Title: Salmo salar h3f3a Histone H3

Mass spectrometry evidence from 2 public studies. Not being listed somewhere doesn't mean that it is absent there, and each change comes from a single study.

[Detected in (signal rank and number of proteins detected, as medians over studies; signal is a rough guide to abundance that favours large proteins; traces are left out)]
  pituitary gland	rank 6 of 9400 (1 study)
  cerebellum	rank 24 of 9300 (1 study)
  telencephalon	rank 35 of 9700 (1 study)
  skin mucus	rank 17 of 860 (1 study)
  optic tectum	rank 75 of 9400 (1 study)
  medulla oblongata	rank 180 of 9100 (1 study)